**LOC100191841 (Isocitrate dehydrogenase) in Zea mays**

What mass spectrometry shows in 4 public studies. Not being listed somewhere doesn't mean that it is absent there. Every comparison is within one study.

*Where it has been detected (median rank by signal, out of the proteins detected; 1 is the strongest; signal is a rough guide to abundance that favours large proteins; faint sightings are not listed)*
* root (Zea mays with Herbaspirillum seropedicae)	no. 270 of 1000 (1 study)
* root	no. 530 of 1000 (3 studies, 470 to 3100)
* leaf	no. 620 of 1400 (2 studies, 530 to 720)

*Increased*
* roots of greenhouse-grown maize plants inoculated with Andropogon virginicus soil rhizobiota | live vs autoclaved Andropogon inoculum, both under ambient moisture | 1.8x (n=3)